Ligand-dependent nuclear receptor-interacting factor 1 (LRIF1), Homo sapiens [Q5T3J3]

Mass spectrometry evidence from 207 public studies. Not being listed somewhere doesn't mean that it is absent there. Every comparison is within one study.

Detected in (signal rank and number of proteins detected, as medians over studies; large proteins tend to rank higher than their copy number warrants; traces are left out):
  aortic smooth muscle cells  #1300 of 5300 (1 study)
  cancer cell lines  #2000 of 7300 (1 study)
  SK-MEL-239 cells  #1800 of 4700 (1 study)
  JJN-3 cells  #2500 of 8400 (1 study)
  D283 Med cells  #2900 of 9600 (1 study)
  2-cell embryo  #2400 of 6100 (1 study)
  KYSE-270 cells  #3000 of 8300 (1 study)
  mesenchymal stem cells  #2700 of 6800 (1 study)
  NCI-H929 cells  #3000 of 8500 (1 study)
  heart left ventricle  #1700 of 2500 (1 study)
  THP-1 macrophages (Homo sapiens with Vaccinia virus)  #2900 of 7200 (1 study)
  SCaBER cells  #2500 of 5400 (1 study)
  SEM cells  #3100 of 8100 (1 study)
  germinal vesicle oocytes  #2700 of 6000 (1 study)
  HFFF-TERT fibroblasts (Homo sapiens with human cytomegalovirus)  #3000 of 7300 (1 study)
  BT-20 cells  #3200 of 8100 (1 study)
  blastocyst  #2800 of 5800 (1 study)
  AGS cells  #3000 of 6500 (2 studies, 2700 to 3200)
  GP2d cells  #3100 of 6700 (1 study)
  naive pluripotent stem cells  #2500 of 4300 (1 study)
  colon goblet cells  #3100 of 6800 (1 study)
  T-ALL cells  #3300 of 7500 (1 study)
  OMM2.3 cells  #2200 of 3300 (1 study)
  THP-1 macrophages  #3000 of 6300 (2 studies, 2600 to 3400)
  dermal fibroblasts  #3300 of 7500 (2 studies, 2500 to 4200)
  Kasumi-1 cells  #2700 of 4500 (1 study)
  HPAF-II cells  #2800 of 4900 (1 study)
  LNCaP AI cells  #3300 of 6700 (1 study)
  Caco-2 cells  #3400 of 7100 (2 studies, 2600 to 4200)
  VL-17A cells  #3200 of 6100 (1 study)
  HL-60 cells  #3100 of 5600 (2 studies, 2500 to 3600)
  Capan-2 cells  #2900 of 4900 (1 study)
  LS180 cells  #4300 of 11000 (1 study)
  embryonic stem cells  #3700 of 7900 (4 studies, 3000 to 4900)
  OCI-Ly1 cells  #3700 of 7900 (1 study)
  THP-1 cells  #3400 of 6200 (6 studies, 2200 to 4000)
  MDA-MB-468 cells  #4000 of 8800 (2 studies, 3600 to 4400)
  K562 cells  #3500 of 6500 (16 studies, middle half 2800 to 3700)
  HaCaT cells (Homo sapiens with Human alphaherpesvirus 1)  #3300 of 5800 (1 study)
  induced pluripotent stem cells  #3800 of 7800 (7 studies, 3500 to 6100)
  HEK293T cells  #3900 of 7700 (4 studies, 1100 to 6100)
  Huh7 cells  #4400 of 9800 (3 studies, 3900 to 5400)
  BT40 cells  #3000 of 4600 (1 study)
  iPSC-derived midbrain progenitor cells  #3600 of 6700 (1 study)
  MIA PaCa-2 cells  #3600 of 6500 (2 studies, 3400 to 3800)
  Jurkat cells  #4100 of 8100 (4 studies, 2500 to 4700)
  HepG2 cells  #4000 of 7800 (9 studies, middle half 3300 to 4900)
  Huh7 cells (Homo sapiens with Severe acute respiratory syndrome coronavirus 2)  #4000 of 7600 (1 study)
  SKOV3-IP1 cells  #3600 of 6300 (1 study)
  PANC-1 cells  #4200 of 8200 (2 studies, 3600 to 4700)
  Calu-3 cells  #3900 of 7400 (1 study)
  HEL cells  #3400 of 5500 (1 study)
  MEL202 R625G-DEG cells  #4100 of 7900 (1 study)
  embryoid bodies  #3900 of 7200 (1 study)
  HMy2.C1R cells  #4100 of 7700 (1 study)
  NALM-6 cells  #4200 of 8100 (1 study)
  NCI-H1568 cells  #4000 of 7200 (1 study)
  colon organoids  #3900 of 6800 (1 study)
  1321N1 cells  #5000 of 11000 (1 study)
  U937 cells  #3800 of 6400 (3 studies, 3300 to 4500)
  EBC-1 cells  #3400 of 5000 (2 studies, 1900 to 4800)
  CD4+ T cells  #4200 of 7700 (1 study)
  MCF7 and T47D cells  #4200 of 7400 (1 study)
  pancreatic cancer cells  #3500 of 5100 (2 studies, 2700 to 4200)
  HMC3 cells  #4400 of 8100 (2 studies, 3100 to 5700)
  HFFF-TERT fibroblasts (Homo sapiens with Human betaherpesvirus 5)  #4100 of 7000 (2 studies, 3900 to 4400)
  A549 cells  #3900 of 6200 (3 studies, 3400 to 5100)
  CD34+ hematopoietic stem/progenitor cells  #4100 of 7000 (1 study)
  Caco-2 cells (Homo sapiens with Severe acute respiratory syndrome coronavirus 2)  #4300 of 7400 (1 study)
  U1 cells (Homo sapiens with Human immunodeficiency virus 1)  #4000 of 6400 (1 study)
  LP-1 cells  #4500 of 8100 (1 study)
  293T cells  #4400 of 7600 (1 study)
  HAP1 cells  #4500 of 7900 (2 studies, 2800 to 6300)
  iPSC-derived neural cells  #4600 of 8300 (1 study)
  Calu-3 cells (Homo sapiens with Severe acute respiratory syndrome coronavirus 2)  #4400 of 7400 (1 study)
  OV231 cells  #4300 of 7200 (1 study)
  RPMI-8226 cells  #4000 of 6200 (2 studies, 2900 to 5200)
  MDA-MB-231 cells  #4700 of 8500 (4 studies, 3800 to 5800)
  293T cells (Homo sapiens with Severe acute respiratory syndrome coronavirus 2)  #4500 of 7600 (1 study)
  hESC-derived organoids  #4400 of 7200 (1 study)
  HCT116 cells  #4500 of 7600 (8 studies, middle half 4200 to 4700)
  MV4-11 cells  #4600 of 7700 (2 studies, 4100 to 5000)
  urothelial cells  #4500 of 7500 (1 study)
  HEK293 cells  #4500 of 7500 (7 studies, 1300 to 6100)
  HT-1080 cells  #4900 of 8500 (2 studies, 4700 to 5000)
  MD55A3 cells  #4600 of 7700 (1 study)
  urothelial cells (Homo sapiens with BK polyomavirus)  #4600 of 7500 (1 study)
  AML cells  #4000 of 5700 (1 study)
  endothelial colony forming cells  #4800 of 8300 (1 study)
  RC-K8 cells  #4700 of 7800 (1 study)
  T-REx-293 cells  #5100 of 8900 (1 study)
  HUVEC  #4900 of 8500 (1 study)
  SUM159PT cells  #4600 of 7200 (1 study)
  Ramos cells  #4400 of 6600 (1 study)
  prostate cancer cells  #5300 of 9600 (1 study)
  HaCaT cells  #4800 of 7700 (2 studies, 3300 to 6200)
  iPSC-derived astrocytes (Homo sapiens with JC polyomavirus)  #4700 of 7600 (1 study)
  iPSC-derived neuronal cells  #4800 of 7600 (1 study)
  MM.1S cells  #4800 of 7600 (2 studies, 4200 to 5500)
  brain endothelial cells  #5100 of 8500 (1 study)
  foreskin fibroblasts  #4700 of 7200 (1 study)
  fibroblasts (Homo sapiens with human cytomegalovirus)  #4500 of 6600 (1 study)
  SH-SY5Y cells  #5200 of 8400 (7 studies, 3700 to 5500)
  N/TERT-1 keratinocytes  #4700 of 6900 (1 study)
  DAOY cells  #4800 of 7000 (1 study)
  kidney endothelial cells  #5300 of 8500 (1 study)
  KBM-7 cells  #5000 of 7500 (1 study)
  iPSC-derived cardiomyocytes  #6000 of 11000 (1 study)
  OVCAR-3 cells  #5400 of 8700 (2 studies, 4500 to 6300)
  trophectoderm-like cells  #5500 of 8600 (1 study)
  A375 cells  #5600 of 9000 (1 study)
  lung endothelial cells  #5400 of 8500 (1 study)
  induced neurons  #5300 of 8100 (2 studies, 4300 to 6300)
  HT-29 cells  #5100 of 7500 (3 studies, 3400 to 6100)
  Ewing sarcoma cells  #5100 of 7300 (1 study)
  Flp-In 293 cells  #5200 of 7700 (1 study)
  blood outgrowth endothelial cells  #5500 of 8300 (1 study)
  NCI-H660 cells  #5900 of 9500 (1 study)
  aortic endothelial cells  #5600 of 8600 (1 study)
  cardiac endothelial cells  #5600 of 8400 (1 study)
  liver endothelial cells  #5600 of 8400 (1 study)
  SK-MEL-28 cells  #6400 of 11000 (1 study)
  PC-3 cells  #5600 of 8300 (2 studies, 5200 to 6000)
  PSN1 cells  #5800 of 8900 (1 study)
  lymphoma cell lines  #5900 of 9100 (1 study)
  OPM-2 cells  #5700 of 8100 (1 study)
  SW480 cells  #5800 of 8500 (1 study)
  LNCaP cells  #6000 of 8800 (1 study)
  iPSC-derived dopaminergic neurons  #6000 of 8800 (1 study)
  head and neck squamous cell carcinoma tumor  #6200 of 9200 (1 study)
  Merkel cell carcinoma xenograft tumor (Homo sapiens with Mus musculus)  #7200 of 11000 (1 study)

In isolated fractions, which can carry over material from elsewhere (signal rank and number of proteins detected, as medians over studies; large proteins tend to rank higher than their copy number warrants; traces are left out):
  Huh7 cells, nucleus  #1100 of 4200 (1 study)

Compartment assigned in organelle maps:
  nucleus  NCI-H1568 cells, NCI-H1975 cells, NCI-H2009 cells, NCI-H727 cells, HEK293 cells, iNeurons
  nucleus, including speckles  HCC827 cells, MCF7 cells, NCI-H322 cells, U251 cells

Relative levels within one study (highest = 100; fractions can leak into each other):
  HT-29 cells 100, induced pluripotent stem cells 82, RKO cells 6
  DND-41 cells 100, 697 cells 75, CCRF-CEM cells 74, SEM cells 72, down to MOLT-16 cells 21
  KYSE-270 cells 100, SU.86.86 cells 13, COR-L24 cells 7, TT cells 6
  Jurkat cells 100, SK-N-AS cells 73, CAL-33 cells 41, HEK293T cells 39
  fractions of neural stem cells: nucleus 100, whole 24, cytosol 22

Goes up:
  CR-1-31-B (10 nM, 36 h) vs DMSO [human A375 melanoma cells]: 1.6x (n=4)
  influenza A virus infection (18 h) vs mock [human A549 cells]: 2.2x (n=3)
  covalent PIN1 inhibitor CL41 vs DMSO [cultured human cells]: 1.4x (n=2)
  hypoxia (1% O2, 1 week) vs normoxia (21% O2) [human HEK293 wild-type cells]: 1.5x (n=3)
  chronic heat stress 39 °C for 1 day vs 37 °C, wild type [human HEK293T cells]: 3.4x (n=3)
  chronic heat stress 39 °C for 1 day vs 37 °C, Hsp90α knockout [human HEK293T cells]: 1.5x (n=3)
  cPDS vs untreated [human HEK293T cells]: 1.8x (n=5)
  MG132 (from 2 h after infection) vs no MG132, in vaccinia virus infection at 12 h [human HFFF-TERT fibroblasts]: 2x (n=3)
  day 3 of neuronal differentiation vs undifferentiated iPSCs [human KOLF2.1J iPSCs differentiated into neurons in culture]: 1.7x (n=5)
  day 7 of neuronal differentiation vs undifferentiated iPSCs [human KOLF2.1J iPSCs differentiated into neurons in culture]: 11x (n=5)
  day 10 of neuronal differentiation vs undifferentiated iPSCs [human KOLF2.1J iPSCs differentiated into neurons in culture]: 11x (n=5)
  day 14 of neuronal differentiation vs undifferentiated iPSCs [human KOLF2.1J iPSCs differentiated into neurons in culture]: 21x (n=5); this study has 2 more such comparisons
  day 1 vs day 0 of doxycycline-induced NGN3 differentiation [human NGN3-inducible iPSC-derived neurons (NGN3m line) differentiated in culture]: 2.4x (n=3)
  day 5 vs day 3 of doxycycline-induced NGN3 differentiation [human NGN3-inducible iPSC-derived neurons (NGN3m line) differentiated in culture]: 2.2x (n=3)
  day 7 of differentiation vs day 0 iPSCs [human Ff-I01 iPSCs differentiated into hepatocyte-like cells in 2D culture]: 2.6x (n=3)
  day 9 of differentiation vs day 0 iPSCs [human Ff-I01 iPSCs differentiated into hepatocyte-like cells in 2D culture]: 1.4x (n=3)
  activation for 6 h vs unstimulated [human Jurkat T cells]: 2x (n=3)
  activation for 18 h vs unstimulated [human Jurkat T cells]: 1.8x (n=3)
  CDS2 knockout vs control sgRNA [human K562 leukemia cells]: 1.6x (n=4)
  IFN-γ (48 h) vs no IFN-γ, both with PTP4A1 siRNA [human NCI-H1944 lung adenocarcinoma cells]: 1.3x (n=3)
  20 nm ammonium gold nanoparticles (15 µg/mL, 24 h) vs untreated [undifferentiated human THP-1 monocytic cells]: 3.5x (n=3)
  MVA infection (12 h) vs mock-infected (12 h) [PMA-differentiated human THP-1 macrophages]: 1.4x (n=2)
  MVA infection with cytosine arabinoside (12 h) vs mock-infected (12 h) [PMA-differentiated human THP-1 macrophages]: 1.5x (n=2)

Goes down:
  EBV infection (4 days) vs uninfected [primary B cells isolated from human peripheral blood and cultured]: 1.6x (n=3)
  EBV infection (7 days) vs uninfected [primary B cells isolated from human peripheral blood and cultured]: 1.5x (n=3)
  EBV infection (14 days) vs uninfected [primary B cells isolated from human peripheral blood and cultured]: 1.5x (n=3)
  EBV infection (28 days) vs uninfected [primary B cells isolated from human peripheral blood and cultured]: 1.4x (n=3)
  SARS-CoV-2 infection (24 h) vs mock [human Calu-3 cells]: 1.3x (n=3)
  cortical organoids (IDMA medium) vs undifferentiated iPSCs [10-week cortical organoids differentiated from human induced pluripotent stem cells vs human induced pluripotent stem cells (UCLiOO017-A-1 line)]: quantified only in iPSC (n=3)
  gefitinib-resistant HCC827/GR vs parental HCC827 [human HCC827 lung adenocarcinoma cells]: 1.6x (n=3)
  MVA infection (8 h) vs mock-infected [human HFFF-TERT telomerase-immortalised foreskin fibroblasts]: 2x (n=2)
  MVA infection (12 h) vs mock-infected [human HFFF-TERT telomerase-immortalised foreskin fibroblasts]: 2.3x (n=2)
  MVA infection (18 h) vs mock-infected [human HFFF-TERT telomerase-immortalised foreskin fibroblasts]: 2.8x (n=2)
  MVA infection with cytosine arabinoside (18 h) vs mock-infected [human HFFF-TERT telomerase-immortalised foreskin fibroblasts]: 1.4x (n=2)
  venetoclax-azacitidine resistant subline vs parental [human HL-60 acute myeloid leukemia cells]: 1.6x (n=4)
  PSTK knockout vs wild type, both treated with BSO [human HT-1080 cells]: 2.2x (n=5)
  day 2 vs day 0 of neuronal differentiation [H9 human embryonic stem cells differentiating into induced neurons by NGN2 induction]: 1.6x (n=2)
  day 4 vs day 0 of neuronal differentiation [H9 human embryonic stem cells differentiating into induced neurons by NGN2 induction]: 1.5x (n=2)
  day 6 vs day 0 of neuronal differentiation [H9 human embryonic stem cells differentiating into induced neurons by NGN2 induction]: 1.8x (n=2)
  day 8 vs day 0 of neuronal differentiation [H9 human embryonic stem cells differentiating into induced neurons by NGN2 induction]: 1.7x (n=2); this study has 2 more such comparisons
  day 7 of neuronal induction vs undifferentiated iPSCs [human iPSC-derived cells carrying doxycycline-inducible NGN2, cultured feeder-free]: 1.9x (n=3)
  day 14 of neuronal induction vs undifferentiated iPSCs [human iPSC-derived cells carrying doxycycline-inducible NGN2, cultured feeder-free]: 2.8x (n=3)
  iPSC 201B7 vs parental dermal fibroblasts [human induced pluripotent stem cells 201B7 vs human dermal fibroblasts HDF1388 in culture]: 4.4x (n=3)
  day 60 vs day 5 of maturation, wild type [human iPSC-derived cardiomyocytes]: quantified only in WT day 5 (n=3)
  day 60 vs day 5 of maturation, cTnC D65A mutant [human iPSC-derived cardiomyocytes]: quantified only in D65A day 5 (n=3)
  day 17 of differentiation vs day 0 [human induced pluripotent stem cells differentiated into keratinocytes in culture]: 1.7x (n=5)
  day 21 of differentiation vs day 0 iPSCs [human Ff-I01 iPSCs differentiated into hepatocyte-like cells in 2D culture]: 2x (n=3)
  compound T (48 h) vs DMSO [human LNCaP cells]: 2x (n=3)
  tamoxifen-resistant (TAMR) vs parental, both serum-starved and unstimulated [human MCF7 breast cancer cells]: 1.7x (n=3)
  long-term estrogen-deprived (LTED) cells in their own estrogen-free medium vs parental cells in normal medium [human MCF7 breast cancer cells]: 1.6x (n=3)
  palbociclib (7 days) vs DMSO, in serum-containing medium [human MDA-MB-231 breast cancer cells]: 1.6x (n=2)
  palbociclib (7 days) vs DMSO, serum-free medium for the last 24 h [human MDA-MB-231 breast cancer cells]: 1.6x (n=3)
  PROTAC 43 (100 nM, 5 h) vs DMSO [human MV4-11 leukemia cells]: 1.8x (n=4)
  radioresistant OE33R vs parental radiosensitive OE33P [human OE33 oesophageal adenocarcinoma cells]: 1.6x (n=4)
  day 8 vs day 0 of neuronal induction, 2D culture [human ReNcell neural stem cells differentiated into neurons]: 1.9x (n=2)
  day 18 vs day 0 of neuronal induction, 2D culture [human ReNcell neural stem cells differentiated into neurons]: 2.5x (n=2)
  day 8 vs day 0 of neuronal induction, 3D culture [human ReNcell neural stem cells differentiated into neurons]: 1.3x (n=2)
  day 18 vs day 0 of neuronal induction, 3D culture [human ReNcell neural stem cells differentiated into neurons]: 1.4x (n=2)
  FT671 vs DMSO, undifferentiated [human SH-SY5Y neuroblastoma cells]: 3.7x (n=3)
  acidic pH 6.4 vs pH 7.4, both in hypoxia [human SW1222 colorectal cancer cells]: 1.5x (n=3)

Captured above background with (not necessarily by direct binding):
  N-terminal BirA-PAX3-FOXO1 proximity labelling vs BirA alone [streptavidin pull-downs of biotinylated proteins from human HEK293T cells]: 5.1x (n=4)
  C-terminal BirA-PAX3-FOXO1 proximity labelling vs BirA alone [streptavidin pull-downs of biotinylated proteins from human HEK293T cells]: 7.9x (n=4)
  ZBTB11-GFP pull-down vs GFP alone [anti-GFP chromatin pull-downs from human HEK293T cells with doxycycline-induced GFP-tagged protein]: quantified only in ZBTB11-GFP (n=2)
  BioID-Myc-EYA4 pull-down vs BioID-Myc alone [streptavidin pull-downs of biotinylated proteins from human HEK293T cells expressing BioID-Myc constructs]: 3.4x (n=4)
  MAFG miniTurbo pull-down (DMSO) vs NLS-miniTurbo control [streptavidin pull-downs of biotinylated proteins from human HEK293T cells expressing miniTurbo fusions]: 81x (n=2)
  ZNF746 miniTurbo pull-down (DMSO) vs NLS-miniTurbo control [streptavidin pull-downs of biotinylated proteins from human HEK293T cells expressing miniTurbo fusions]: quantified only in ZNF746 DMSO (n=3)
  H3K9me3-targeted ProtA-Turbo vs IgG-targeted control [streptavidin pull-downs after antibody-targeted ProtA-Turbo biotinylation in human MCF7 cells]: quantified only in H3K9me3 targeted (n=3)
  EZH2 ProtA-TurboID vs IgG control, after DMSO [human NCI-H69 small cell lung cancer cells]: 6.2x (n=3)
  H3K9me3-targeted ProtA-Turbo vs IgG-targeted control [streptavidin pull-downs after antibody-targeted ProtA-Turbo biotinylation in human U937 cells]: 10x (n=3)

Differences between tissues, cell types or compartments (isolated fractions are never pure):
  nucleus vs cytosol, resting cells [Homo sapiens CD4+ T cells]: 8.7x higher (n=3)
  foreskin fibroblasts vs HS980 embryonic stem cells [Homo sapiens]: 1.5x lower (n=3)
  nuclear fraction vs cytoplasmic fraction [Homo sapiens HEK293F cells]: quantified only in nucleus input (n=4)
  nucleus vs whole cell input [human neural stem cells]: 4x higher (n=4)
  nucleus vs cytosol [human neural stem cells]: 4.5x higher (n=4)
  RKO cells vs iPSCs [Homo sapiens]: 12x lower (n=3)

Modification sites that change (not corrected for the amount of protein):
  S386 phosphorylation (Q5T3J3): Salmonella infection (2 h) vs uninfected [human HCT116 cells]: 2.1x higher (n=3)
  S386 phosphorylation (Q5T3J3): Salmonella infection for 2 h vs 30 min [human HCT116 cells]: 1.6x higher (n=3)
  S502 phosphorylation (Q5T3J3): okadaic acid vs untreated [human retinal pigment epithelial cells]: 3.2x higher (n=3)
  T389 phosphorylation (Q5T3J3): 10% serum (10 min) vs untreated [human cardiac myocytes (HCM) in culture]: 23x higher (n=4)
  T389 phosphorylation (Q5T3J3): bFGF (50 ng/ml, 5 min) vs PBS, both with DMSO pretreatment [human D425 medulloblastoma cells]: 1.5x higher (n=3)
  T389 phosphorylation (Q5T3J3): bFGF (50 ng/ml, 5 min) vs PBS, both with Prostetin pretreatment [human D425 medulloblastoma cells]: 1.5x higher (n=3)
  T389 phosphorylation (Q5T3J3): 10% serum (10 min) vs untreated [human ML-1 cells]: 11x higher (n=4)
  T732 phosphorylation (Q5T3J3): MRTX1257 (24 h) vs DMSO [human MIA PaCa-2 pancreatic cancer cells]: 1.3x higher (n=4)